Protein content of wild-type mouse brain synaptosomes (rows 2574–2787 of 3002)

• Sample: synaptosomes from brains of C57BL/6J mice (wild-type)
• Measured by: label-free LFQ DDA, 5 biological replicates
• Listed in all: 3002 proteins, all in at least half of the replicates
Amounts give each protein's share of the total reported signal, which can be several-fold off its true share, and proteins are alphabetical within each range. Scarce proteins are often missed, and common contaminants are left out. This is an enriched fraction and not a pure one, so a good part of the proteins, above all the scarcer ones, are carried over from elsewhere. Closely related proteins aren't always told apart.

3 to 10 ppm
• ATP-binding cassette sub-family E member 1 (Abce1) — known location: cytoplasm and mitochondrion
• Broad substrate specificity ATP-binding cassette transporter ABCG2 (Abcg2) — known location: cell membrane and apical cell membrane
• Phospholipase ABHD3 (Abhd3) — known location: membrane
• Actin-binding LIM protein 3 (Ablim3) — known location: cytoplasm
• BRISC complex subunit Abraxas 2 (Abraxas2) — known location: cytoplasm and nucleus
• Long-chain-fatty-acid--CoA ligase 4 (Acsl4) — known location: mitochondrion and peroxisome
• Adhesion G-protein coupled receptor G1 (Adgrg1) — known location: cell membrane and secreted
• Hydroxyacid-oxoacid transhydrogenase, mitochondrial (Adhfe1) — known location: mitochondrion
• AFG1-like ATPase (Afg1l) — known location: mitochondrion
• Arf-GAP with GTPase, ANK repeat and PH domain-containing protein 1 (Agap1) — known location: cytoplasm
• 1-acyl-sn-glycerol-3-phosphate acyltransferase delta (Agpat4) — known location: endoplasmic reticulum
• Jouberin (Ahi1) — known location: cytoplasm and cytoskeleton
• Axin interactor, dorsalization-associated protein (Aida)
• AMP deaminase 3 (Ampd3)
• Protein angel homolog 2 (Angel2)
• Ankyrin repeat domain-containing protein 63 (Ankrd63)
• Adenomatous polyposis coli protein (Apc) — known location: cell junction and adherens junction
• Acylamino-acid-releasing enzyme (Apeh) — known location: cytoplasm
• Amyloid beta precursor like protein 1 (Aplp1) — known location: cell membrane and cytoplasm
• Activity-regulated cytoskeleton-associated protein (Arc) — known location: extracellular vesicle membrane and postsynaptic cell membrane
• Rho GDP-dissociation inhibitor 2 (Arhgdib) — known location: cytoplasm and cytosol
• Rho guanine nucleotide exchange factor 12 (Arhgef12) — known location: cytoplasm and membrane
• Acid-sensing ion channel 1 (Asic1) — known location: cell membrane and postsynaptic cell membrane
• Aspartate beta-hydroxylase domain-containing protein 2 (Asphd2) — known location: membrane
• Astrotactin-2 (Astn2) — known location: membrane and perikaryon
• Bcl2-associated agonist of cell death (Bad) — known location: mitochondrion and cytoplasm
• Bcl-2-like protein 1 (Bcl2l1) — known location: mitochondrion and nucleus
• Bridge-like lipid transfer protein family member 3B (Bltp3b) — known location: cytoplasm and cytosol
• BRI3-binding protein (Bri3bp) — known location: mitochondrion
• BMP/retinoic acid-inducible neural-specific protein 2 (Brinp2) — known location: secreted
• Protein BRICK1 (Brk1) — known location: cytoplasm and cytoskeleton
• Histone-arginine methyltransferase CARM1 (Carm1) — known location: nucleus and cytoplasm
• Cerebellin-1 (Cbln1) — known location: secreted and postsynaptic cell membrane
• Coiled-coil and C2 domain-containing protein 1A (Cc2d1a) — known location: cytoplasm and nucleus
• Cyclin-dependent kinase 17 (Cdk17)
• CUGBP Elav-like family member 2 (Celf2) — known location: nucleus and cytoplasm
• Cilia- and flagella-associated protein 418 (Cfap418) — known location: cytoplasm and photoreceptor inner segment
• Secretogranin-1 (Chgb) — known location: secreted
• Coronin-7 (Coro7) — known location: Golgi and cytoplasmic vesicle
• Heme A synthase COX15 (Cox15) — known location: mitochondrion
• Cold shock domain-containing protein C2 (Csdc2) — known location: nucleus and cytoplasm
• Cullin-4A (Cul4a)
• DDB1- and CUL4-associated factor 7 (Dcaf7) — known location: cytoplasm and nucleus
• Dynactin subunit 5 (Dctn5) — known location: cytoplasm and cytoskeleton
• DnaJ homolog subfamily B member 5 (Dnajb5)
• Ephrin-B1 (Efnb1) — known location: cell membrane and membrane raft
• Eukaryotic translation initiation factor 2 subunit 2 (Eif2s2) — known location: cytoplasm and cytosol
• Eukaryotic translation initiation factor 3 subunit A (Eif3a) — known location: cytoplasm and cytoskeleton
• Eukaryotic translation initiation factor 3 subunit L (Eif3l) — known location: cytoplasm
• Eukaryotic translation initiation factor 3 subunit M (Eif3m) — known location: cytoplasm
• Eukaryotic translation initiation factor 4 gamma 2 (Eif4g2)
• ER membrane protein complex subunit 3 (Emc3) — known location: endoplasmic reticulum
• Endoplasmic reticulum metallopeptidase 1 (Ermp1) — known location: endoplasmic reticulum
• Protein FAM114A2 (Fam114a2)
• Protein FAM163B (Fam163b) — known location: membrane
• F-box only protein 7 (Fbxo7) — known location: cytoplasm and nucleus
• Ferredoxin-2, mitochondrial (Fdx2) — known location: mitochondrion
• Peptidyl-prolyl cis-trans isomerase FKBP1B (Fkbp1b) — known location: cytoplasm and sarcoplasmic reticulum
• Protein flightless-1 homolog (Flii) — known location: nucleus and cytoplasm
• Gamma-aminobutyric acid receptor subunit alpha-3 (Gabra3) — known location: postsynaptic cell membrane and cell membrane
• Galactokinase (Galk1)
• Glutamyl-tRNA(Gln) amidotransferase subunit B, mitochondrial (Gatb) — known location: mitochondrion
• Glutamine amidotransferase-like class 1 domain-containing protein 1 (Gatd1) — known location: secreted and early endosome
• Non-lysosomal glucosylceramidase (Gba2) — known location: endoplasmic reticulum and Golgi
• Golgi-associated PDZ and coiled-coil motif-containing protein (Gopc) — known location: cytoplasm and Golgi
• Golgi reassembly-stacking protein 2 (Gorasp2) — known location: Golgi and endoplasmic reticulum
• GTP-binding protein 1 (Gtpbp1) — known location: cytoplasm
• Huntingtin-associated protein 1 (Hap1) — known location: cytoplasm and presynapse
• Histidine--tRNA ligase, mitochondrial (Hars2) — known location: mitochondrion
• Histone deacetylase 11 (Hdac11) — known location: nucleus
• Haloacid dehalogenase-like hydrolase domain-containing 5 (Hdhd5)
• E3 ubiquitin-protein ligase HECW2 (Hecw2) — known location: cytoplasm and cytoskeleton
• Beta-hexosaminidase subunit alpha (Hexa) — known location: lysosome
• Huntingtin-interacting protein 1 (Hip1) — known location: cytoplasm and nucleus
• Biotin--protein ligase (Hlcs) — known location: cytoplasm and mitochondrion
• Heterogeneous nuclear ribonucleoprotein D0 (Hnrnpd) — known location: nucleus and cytoplasm
• Homer protein homolog 2 (Homer2) — known location: cytoplasm and cell membrane
• Intersectin-2 (Itsn2) — known location: cytoplasm
• Potassium voltage-gated channel subfamily A member 4 (Kcna4) — known location: cell membrane and cell projection
• Potassium voltage-gated channel subfamily A member 6 (Kcna6) — known location: cell membrane
• Potassium voltage-gated channel subfamily B member 1 (Kcnb1) — known location: cell membrane and perikaryon
• Voltage-gated potassium channel KCNC1 (Kcnc1) — known location: cell membrane and cell projection
• G protein-activated inward rectifier potassium channel 1 (Kcnj3) — known location: membrane
• Kinesin-like protein KIF3A (Kif3a) — known location: cytoplasm and cytoskeleton
• Importin subunit alpha-3 (Kpna4) — known location: cytoplasm and nucleus
• Lysosome-associated membrane glycoprotein 2 (Lamp2) — known location: lysosome and endosome membrane
• Ragulator complex protein LAMTOR2 (Lamtor2) — known location: late endosome membrane and lysosome
• Ragulator complex protein LAMTOR5 (Lamtor5) — known location: lysosome and cytoplasm
• La-related protein 1 (Larp1) — known location: cytoplasm and cytoplasmic granule
• Leucine--tRNA ligase, cytoplasmic (Lars1) — known location: cytoplasm
• Galectin-1 (Lgals1) — known location: secreted and extracellular space
• Leucine-rich repeat-containing protein 4C (Lrrc4c) — known location: postsynaptic cell membrane
• Leucine-rich repeat transmembrane neuronal protein 1 (Lrrtm1) — known location: cell membrane and postsynaptic cell membrane
• Leucine-rich repeat transmembrane neuronal protein 3 (Lrrtm3) — known location: cell membrane and postsynaptic cell membrane
• Leucine zipper putative tumor suppressor 1 (Lzts1) — known location: cytoplasm and cell membrane
• Core histone macro-H2A.1 (Macroh2a1) — known location: nucleus and chromosome
• Dual specificity mitogen-activated protein kinase kinase 7 (Map2k7) — known location: nucleus and cytoplasm
• Methionine--tRNA ligase, mitochondrial (Mars2) — known location: mitochondrion
• Microtubule-associated serine/threonine-protein kinase 1 (Mast1) — known location: cell membrane and cytoplasm
• Mitoguardin 2 (Miga2) — known location: mitochondrion
• Methylmalonic aciduria type A homolog, mitochondrial (Mmaa) — known location: mitochondrion and cytoplasm
• Mannosyl-oligosaccharide glucosidase (Mogs) — known location: endoplasmic reticulum
• Protein MON2 homolog (Mon2) — known location: early endosome membrane
• Mannose-P-dolichol utilization defect 1 protein (Mpdu1) — known location: membrane
• Large ribosomal subunit protein uL1m (Mrpl1) — known location: mitochondrion
• Large ribosomal subunit protein uL10m (Mrpl10) — known location: mitochondrion
• Large ribosomal subunit protein uL16m (Mrpl16) — known location: mitochondrion
• Large ribosomal subunit protein bL17m (Mrpl17) — known location: mitochondrion
• Large ribosomal subunit protein bL21m (Mrpl21) — known location: mitochondrion
• Large ribosomal subunit protein uL22m (Mrpl22) — known location: mitochondrion
• Large ribosomal subunit protein uL24m (Mrpl24) — known location: mitochondrion
• Large ribosomal subunit protein bL28m (Mrpl28) — known location: mitochondrion
• Large ribosomal subunit protein mL49 (Mrpl49) — known location: mitochondrion
• Large ribosomal subunit protein mL62 (Mrpl58) — known location: mitochondrion
• Small ribosomal subunit protein uS15m (Mrps15) — known location: mitochondrion
• Small ribosomal subunit protein mS25 (Mrps25) — known location: mitochondrion
• Small ribosomal subunit protein bS6m (Mrps6) — known location: mitochondrion
• Small ribosomal subunit protein uS7m (Mrps7) — known location: mitochondrion
• Mitochondrial transcription rescue factor 1 (Mtres1) — known location: mitochondrion
• Protein MTSS 2 (Mtss2) — known location: cytoplasm and cell projection
• SH2/SH3 adapter protein Nck1 (Nck1) — known location: cytoplasm and endoplasmic reticulum
• Protein arginine methyltransferase NDUFAF7, mitochondrial (Ndufaf7) — known location: mitochondrion
• Glycylpeptide N-tetradecanoyltransferase 1 (Nmt1) — known location: cytoplasm and cytosol
• Nuclear receptor-binding protein 2 (Nrbp2) — known location: cytoplasm
• Cytosolic purine 5'-nucleotidase (Nt5c2) — known location: cytoplasm and cytosol
• 7-methylguanosine phosphate-specific 5'-nucleotidase (Nt5c3b) — known location: cytoplasm
• Netrin-G2 (Ntng2) — known location: cell membrane
• Noelin-2 (Olfm2) — known location: secreted and synapse
• Oxysterol-binding protein-related protein 2 (Osbpl2) — known location: cytoplasm and cytosol
• Oxidoreductase NAD-binding domain-containing protein 1 (Oxnad1)
• Serine/threonine-protein kinase OSR1 (Oxsr1) — known location: cytoplasm
• Phosphofurin acidic cluster sorting protein 2 (Pacs2) — known location: endoplasmic reticulum and mitochondrion
• Protein kinase C and casein kinase II substrate protein 3 (Pacsin3) — known location: cytoplasm and cell membrane
• 4'-phosphopantetheine phosphatase (Pank4) — known location: cytoplasm
• Peroxisomal biogenesis factor 19 (Pex19) — known location: cytoplasm and peroxisome
• Prefoldin subunit 1 (Pfdn1)
• GPI inositol-deacylase (Pgap1) — known location: endoplasmic reticulum
• Phosphatidylinositol 3-kinase catalytic subunit type 3 (Pik3c3) — known location: midbody and late endosome
• Phosphatidylinositol transfer protein beta isoform (Pitpnb) — known location: Golgi and endoplasmic reticulum
• Serine/threonine-protein phosphatase 6 regulatory subunit 2 (Ppp6r2) — known location: cytoplasm
• Proteasome activator complex subunit 2 (Psme2)
• Parathymosin (Ptms)
• Receptor-type tyrosine-protein phosphatase F (Ptprf) — known location: membrane
• Receptor-type tyrosine-protein phosphatase eta (Ptprj) — known location: cell membrane and cell projection
• Ras-related protein Rab-22A (Rab22a) — known location: endosome membrane and cell membrane
• Ras-related protein Rab-30 (Rab30) — known location: membrane and Golgi
• Rab5 GDP/GTP exchange factor (Rabgef1) — known location: cytoplasm and early endosome
• Geranylgeranyl transferase type-2 subunit beta (Rabggtb)
• RalA-binding protein 1 (Ralbp1) — known location: cell membrane and cytoplasm
• Ral GTPase-activating protein subunit alpha-1 (Ralgapa1) — known location: cytoplasm and nucleus
• Retinol dehydrogenase 11 (Rdh11) — known location: endoplasmic reticulum
• Regulator of G-protein signaling 10 (Rgs10) — known location: cytoplasm and cytosol
• Mitochondrial Rho GTPase 2 (Rhot2) — known location: mitochondrion
• Regulating synaptic membrane exocytosis protein 2 (Rims2) — known location: synapse and synaptosome
• Large ribosomal subunit protein eL33 (Rpl35a) — known location: cytoplasm
• Small ribosomal subunit protein uS5 (Rps2) — known location: cytoplasm and nucleus
• Small ribosomal subunit protein eS24 (Rps24) — known location: cytoplasm and nucleus
• Ribosomal protein S6 kinase alpha-1 (Rps6ka1) — known location: nucleus and cytoplasm
• Ras suppressor protein 1 (Rsu1)
• RNA transcription, translation and transport factor protein (RTRAF) — known location: nucleus and cytoplasm
• RuvB-like 2 (Ruvbl2) — known location: nucleus and nucleoplasm
• Protein S100-A16 (S100a16) — known location: nucleus and nucleolus
• Neuroendocrine protein 7B2 (Scg5) — known location: secreted
• Syndecan-4 (Sdc4) — known location: membrane and secreted
• Succinate dehydrogenase assembly factor 2, mitochondrial (Sdhaf2) — known location: mitochondrion
• Serpin H1 (Serpinh1) — known location: endoplasmic reticulum
• SH2 domain-containing protein 5 (Sh2d5) — known location: postsynaptic density
• Solute carrier family 23 member 2 (Slc23a2) — known location: cell membrane
• Mitochondrial glutathione transporter SLC25A40 (Slc25a40) — known location: mitochondrion
• Zinc transporter ZIP6 (Slc39a6) — known location: cell membrane and cell projection
• Anion exchange protein 3 (Slc4a3) — known location: cell membrane
• Cystine/glutamate transporter (Slc7a11) — known location: cell membrane and cell projection
• Sodium/hydrogen exchanger 7 (Slc9a7) — known location: Golgi and recycling endosome membrane
• SLIT and NTRK-like protein 1 (Slitrk1) — known location: membrane and secreted
• SLIT and NTRK-like protein 5 (Slitrk5) — known location: membrane
• Sphingomyelin phosphodiesterase (Smpd1) — known location: lysosome and lipid droplet
• Synaptosomal-associated protein 23 (Snap23) — known location: cell membrane and synapse
• Sorting nexin-30 (Snx30) — known location: early endosome membrane
• VPS10 domain-containing receptor SorCS2 (Sorcs2) — known location: cell membrane and cell projection
• Spermatogenesis-associated protein 2-like protein (Spata2l)
• Protein spire homolog 1 (Spire1) — known location: cytoplasm and cytoskeleton
• Sprouty-related, EVH1 domain-containing protein 1 (Spred1) — known location: cell membrane and membrane
• Sulfide:quinone oxidoreductase, mitochondrial (Sqor) — known location: mitochondrion
• Sequestosome-1 (Sqstm1) — known location: cytoplasmic vesicle and autophagosome
• START domain-containing protein 10 (Stard10) — known location: cell projection and cilium
• Stathmin-3 (Stmn3) — known location: Golgi and cell projection
• Striatin-interacting protein 1 (Strip1) — known location: cytoplasm
• Dolichyl-diphosphooligosaccharide--protein glycosyltransferase subunit STT3A (Stt3a) — known location: endoplasmic reticulum
• Dolichyl-diphosphooligosaccharide--protein glycosyltransferase subunit STT3B (Stt3b) — known location: endoplasmic reticulum
• Sushi domain-containing protein 2 (Susd2) — known location: cell membrane
• Synergin gamma (Synrg) — known location: cytoplasm and cytosol
• Transforming acidic coiled-coil-containing protein 1 (Tacc1) — known location: cytoplasm and nucleus
• Tubulin-specific chaperone D (Tbcd) — known location: cell junction and tight junction
• T-complex protein 11-like protein 1 (Tcp11l1)
• Teneurin-2 (Tenm2) — known location: cell membrane and presynaptic cell membrane
• Mitochondrial import inner membrane translocase subunit Tim17-A (Timm17a) — known location: mitochondrion
• Talin-1 (Tln1) — known location: cell projection and ruffle membrane
• Trimeric intracellular cation channel type A (Tmem38a) — known location: sarcoplasmic reticulum membrane and nucleus
• Tropomyosin alpha-4 chain (Tpm4) — known location: cytoplasm and cytoskeleton
• Trafficking protein particle complex subunit 1 (Trappc1) — known location: Golgi and endoplasmic reticulum
• Trafficking protein particle complex subunit 5 (Trappc5) — known location: Golgi and endoplasmic reticulum
• E3 ubiquitin-protein ligase TRIM32 (Trim32) — known location: cytoplasm
• Thiosulfate sulfurtransferase/rhodanese-like domain-containing protein 3 (Tstd3)
• Tetratricopeptide repeat protein 9B (Ttc9b)
• Ubiquitin-like modifier-activating enzyme 6 (Uba6)
• Ubiquitin-like protein 3 (Ubl3) — known location: cell membrane
• 2-hydroxyacylsphingosine 1-beta-galactosyltransferase (Ugt8) — known location: membrane and endoplasmic reticulum
• Vesicle-associated membrane protein 4 (Vamp4) — known location: Golgi
• Valine--tRNA ligase, mitochondrial (Vars2) — known location: mitochondrion
• Spermatogenesis-defective protein 39 homolog (Vipas39) — known location: cytoplasm and cytoplasmic vesicle
• Vacuolar protein sorting-associated protein 33A (Vps33a) — known location: cytoplasmic vesicle and late endosome membrane
• WD repeat-containing protein 44 (Wdr44) — known location: cytoplasm and cytosol
• WD repeat-containing protein 81 (Wdr81) — known location: early endosome membrane and late endosome membrane
• NEDD4-like E3 ubiquitin-protein ligase WWP1 (Wwp1) — known location: cytoplasm and cell membrane